# PGAM family member 5, mitochondrial serine/threonine protein phosphatase (PGAM5), Bos taurus [E1BIE7]

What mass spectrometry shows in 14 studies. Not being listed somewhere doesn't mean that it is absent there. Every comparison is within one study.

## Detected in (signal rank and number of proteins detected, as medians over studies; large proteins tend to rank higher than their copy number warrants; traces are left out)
sperm | rank 640 of 1700 (3 studies, 570 to 720)
kidney | rank 1400 of 5200 (1 study)
granulosa cells | rank 1200 of 4100 (1 study)
MDBK cells (Bos taurus with Caprine alphaherpesvirus 1) | rank 1200 of 3100 (1 study)
cumulus cells | rank 1000 of 2100 (1 study)
MDBK cells | rank 1200 of 3100 (1 study)
rumen epithelium | rank 1400 of 3000 (1 study)
peripheral blood lymphocytes | rank 1300 of 1900 (1 study)
myoblasts | rank 2300 of 4800 (1 study)
anterior pituitary | rank 2100 of 3800 (1 study)
arcuate nucleus | rank 2200 of 4300 (1 study)
testis | rank 2400 of 4400 (1 study)

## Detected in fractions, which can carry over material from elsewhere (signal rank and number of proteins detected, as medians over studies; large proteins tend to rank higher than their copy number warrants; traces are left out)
heart, mitochondria | rank 320 of 3500 (1 study)

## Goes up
conventional differentiation medium vs undifferentiated myoblasts in myoblast medium [primary bovine myoblast lines derived from skeletal muscle and expanded in culture]: 1.5x (n=2)